# Ribosomal protein (Os02g0321900) in Oryza sativa [A0A0N7KF69]

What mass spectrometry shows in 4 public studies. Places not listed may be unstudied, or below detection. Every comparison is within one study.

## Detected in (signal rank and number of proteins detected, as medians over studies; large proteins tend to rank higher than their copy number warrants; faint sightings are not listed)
• seed	no. 280 of 6000 (1 study)
• seedling	no. 300 of 4200 (1 study)
• leaf	no. 990 of 7700 (2 studies, 610 to 1400)
• shoot	no. 1100 of 4300 (1 study)
• shoot (Oryza sativa with Rhizoctonia solani)	no. 1100 of 4300 (1 study)

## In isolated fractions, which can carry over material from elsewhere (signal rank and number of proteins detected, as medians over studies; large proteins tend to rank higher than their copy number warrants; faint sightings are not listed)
• shoot, extracellular vesicles	no. 850 of 3900 (1 study)

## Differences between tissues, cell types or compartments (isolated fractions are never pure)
• seed vs leaf [Oryza sativa]: 6.8-fold higher (n=3)